Os07g0516900 protein (Os07g0516900) in Oryza sativa

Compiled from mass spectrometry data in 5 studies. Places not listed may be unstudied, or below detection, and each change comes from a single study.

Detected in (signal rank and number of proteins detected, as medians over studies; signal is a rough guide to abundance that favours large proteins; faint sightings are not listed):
- seedling — #2400 of 4200 (1 study)
- shoot (Oryza sativa with Rhizoctonia solani) — #2700 of 4300 (1 study)
- shoot — #2800 of 4300 (1 study)
- leaf — #4400 of 7500 (3 studies, 4300 to 4400)